## Candida albicans ECM331, Cell surface GPI-anchored protein ECM33

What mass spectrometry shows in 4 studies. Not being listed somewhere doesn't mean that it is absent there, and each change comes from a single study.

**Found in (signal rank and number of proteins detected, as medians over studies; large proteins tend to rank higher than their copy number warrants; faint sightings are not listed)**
cultured cells | no. 2400 of 3600 (3 studies, 1900 to 3000)
bone marrow-derived macrophages (Mus musculus with Candida albicans) | no. 5700 of 9300 (1 study)

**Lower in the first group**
gid4 deletion vs wild type, before copper stress — Candida albicans cells — 1.6× (n=3)
gid4 deletion vs wild type, 15 min copper stress — Candida albicans cells — 1.7× (n=3)
gid4 deletion vs wild type, 60 min copper stress — Candida albicans cells — 1.7× (n=2)